## Homo sapiens ARPP21, cAMP-regulated phosphoprotein 21

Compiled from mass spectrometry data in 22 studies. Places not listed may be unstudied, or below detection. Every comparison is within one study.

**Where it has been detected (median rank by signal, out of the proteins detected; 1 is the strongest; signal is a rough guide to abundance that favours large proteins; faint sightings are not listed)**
white matter [#1200 of 3600 (1 study)]
substantia nigra [#1600 of 5000 (2 studies, 1600 to 1700)]
SEM cells [#2500 of 8100 (1 study)]
perirhinal cortex [#2400 of 4900 (1 study)]
entorhinal cortex [#2800 of 4800 (1 study)]
RS4;11 cells [#3100 of 5800 (1 study)]
CA1 region of hippocampus [#3400 of 5300 (1 study)]
Jurkat cells [#4000 of 6800 (5 studies, 1700 to 5100)]
hippocampus [#3600 of 5300 (1 study)]
OCI-Ly1 cells [#4600 of 7900 (1 study)]
prefrontal cortex [#5400 of 8500 (1 study)]

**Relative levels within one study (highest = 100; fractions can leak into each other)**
COG-LL-402h cells 100, REH cells 81, COG-LL-355h cells 72, KOPN-8 cells 71, down to LC4-1 cells 6

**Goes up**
cortical organoids (IDMA medium) vs undifferentiated iPSCs — 10-week cortical organoids differentiated from human induced pluripotent stem cells vs human induced pluripotent stem cells (UCLiOO017-A-1 line) — quantified only in IDMA organoid (n=3)
differentiation day 1 (24 h) vs proliferating myoblasts (day -1) — immortalized human KM155C25 skeletal muscle satellite cells — 1.5× (n=3)
differentiation day 2 (48 h) vs proliferating myoblasts (day -1) — immortalized human KM155C25 skeletal muscle satellite cells — 3.9× (n=3)
differentiation day 3 (72 h) vs proliferating myoblasts (day -1) — immortalized human KM155C25 skeletal muscle satellite cells — 8.1× (n=3)
differentiation day 4 (96 h) vs proliferating myoblasts (day -1) — immortalized human KM155C25 skeletal muscle satellite cells — 11× (n=3)
PMA vs untreated — human MO3.13 oligodendroglial cell line — quantified only in PMA (n=3)
IGF1 supplementation vs none, day 3 of differentiation — primary human myotubes differentiated in culture from skeletal muscle myoblasts in serum-free medium — 3.3× (n=4)
IGF1 supplementation vs none, day 5 of differentiation — primary human myotubes differentiated in culture from skeletal muscle myoblasts in serum-free medium — 1.7× (n=4)
IGF1 supplementation vs none, day 9 of differentiation — primary human myotubes differentiated in culture from skeletal muscle myoblasts in serum-free medium — 1.7× (n=4)
day 10 vs day 1 of differentiation, without IGF1 — primary human myotubes differentiated in culture from skeletal muscle myoblasts in serum-free medium — 9.3× (n=4)
day 10 vs day 1 of differentiation, with IGF1 — primary human myotubes differentiated in culture from skeletal muscle myoblasts in serum-free medium — quantified only in +IGF1 day 10 (n=4)
day 120 vs day 40 in hSYN1::dTomato+ neurons — hSYN1::dTomato-positive cells FACS-sorted from telencephalic organoids grown from human H9 dual reporter stem cells — 1.6× (n=3)
day 90 vs day 60 — intact dorsal forebrain-enriched telencephalic organoids grown from human H9 embryonic stem cells — 2.4× (n=3)

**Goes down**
activation for 6 h vs unstimulated — human Jurkat T cells — 1.5× (n=3)
activation for 18 h vs unstimulated — human Jurkat T cells — 1.9× (n=3)
DOT1L inhibitor plus EZH2 inhibitor vs DMSO — human OCI-Ly18 diffuse large B cell lymphoma cells — 1.5× (n=4)

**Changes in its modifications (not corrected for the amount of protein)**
S383 phosphorylation (Q9UBL0): activation for 6 h vs unstimulated — human Jurkat T cells — 2.1× lower (n=3)
S383 phosphorylation (Q9UBL0): activation for 18 h vs unstimulated — human Jurkat T cells — 2.1× lower (n=3)
T381 phosphorylation (Q9UBL0): 30 min anti-IgM stimulation vs unstimulated, both with DMSO solvent — human BL-2 Burkitt lymphoma cells — 1.9× lower (n=2)